== Drosophila melanogaster BcDNA:RH54117 Uncharacterized protein, isoform C [A0A0B4K6E6] ==

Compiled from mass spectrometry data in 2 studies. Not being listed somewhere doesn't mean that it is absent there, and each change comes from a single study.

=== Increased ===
  RpS3 heterozygous mutant vs wild type [wing imaginal discs of third-instar larvae of Drosophila melanogaster]: 1.7-fold (n=3)

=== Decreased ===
  P. entomophila infection (16 h) vs uninfected [dissected guts of adult male Drosophila melanogaster]: 1.6-fold (n=5)
  P. entomophila infection (16 h) vs uninfected [dissected guts of adult female Drosophila melanogaster]: 2.2-fold (n=5)